Phosphomannomutase (Pmm1), Rattus norvegicus [Q5RK25]

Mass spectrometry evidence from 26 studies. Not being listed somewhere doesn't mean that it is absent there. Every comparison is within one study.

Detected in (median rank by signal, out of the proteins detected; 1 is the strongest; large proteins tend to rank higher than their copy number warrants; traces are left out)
trigeminal ganglion | rank 1300 of 4800 (1 study)
nucleus accumbens | rank 1700 of 5900 (2 studies, 1100 to 2200)
medial prefrontal cortex | rank 1500 of 4500 (1 study)
cultured neuronal cells | rank 2000 of 6300 (1 study)
frontal cortex | rank 2100 of 5800 (2 studies, 1600 to 2600)
PC12 cells | rank 1900 of 3700 (2 studies, 1600 to 2100)
spinal cord | rank 2500 of 6700 (2 studies, 1300 to 3700)
cardiomyocytes | rank 2400 of 4700 (2 studies, 2100 to 2800)
hippocampus | rank 2700 of 5200 (6 studies, 1500 to 4200)
neurointermediate lobe of pituitary | rank 3400 of 7400 (2 studies, 2400 to 4300)
primitive heart tube | rank 3400 of 7100 (1 study)
heart primordium | rank 3600 of 7200 (1 study)
INS-1 cells | rank 3100 of 5000 (1 study)
cortical neurons | rank 3200 of 4700 (1 study)
NR8383 cells | rank 3600 of 6000 (1 study)
bone marrow mesenchymal stromal cells | rank 4700 of 7300 (1 study)
INS-1E cells | rank 5600 of 10000 (1 study)

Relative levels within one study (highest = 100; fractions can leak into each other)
tumor cell spheroids 100, angiotumoroids 83, microvascular fragment spheroids 39
fractions of INS-1E cells: cytoplasm 100, whole 46, membranes 30, nucleus 11

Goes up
angiotumoroid (tumor cells plus microvascular fragments) vs microvascular fragment spheroid, in angiotumoroids of primary rat breast tumor cells co-cultured with adipose-derived microvascular fragments in low-attachment culture vs spheroids of rat adipose-derived microvascular fragments grown in low-attachment culture: 2.1x (n=4)

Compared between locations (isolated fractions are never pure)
cytoplasm vs total lysate, in Rattus norvegicus INS-1E cells: 1.7x higher (n=3)
membrane fraction vs total lysate, in Rattus norvegicus INS-1E cells: 1.8x lower (n=3)